## ccc2 Copper-transporting ATPase ccc2, Schizosaccharomyces pombe

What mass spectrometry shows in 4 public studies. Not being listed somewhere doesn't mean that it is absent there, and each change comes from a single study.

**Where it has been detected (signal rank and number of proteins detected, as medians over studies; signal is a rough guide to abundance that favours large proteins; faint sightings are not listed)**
- cultured cells — rank 1100 of 2400 (3 studies, 820 to 1300)

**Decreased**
- thiamine (4 h, slp1 repression) vs 0 h — fission yeast p41-nmt1:slp1 cells grown in EMM — 1.5x (n=4)
- thiamine (5 h, slp1 repression) vs 0 h — fission yeast p41-nmt1:slp1 cells grown in EMM — 1.5x (n=4)
- phosphate-free medium for 8 h vs before starvation — Schizosaccharomyces pombe whole-cell lysates — 1.3x
- phosphate-free medium for 12 h vs before starvation — Schizosaccharomyces pombe whole-cell lysates — 1.4x
- phosphate-free medium for 24 h vs before starvation — Schizosaccharomyces pombe whole-cell lysates — 1.9x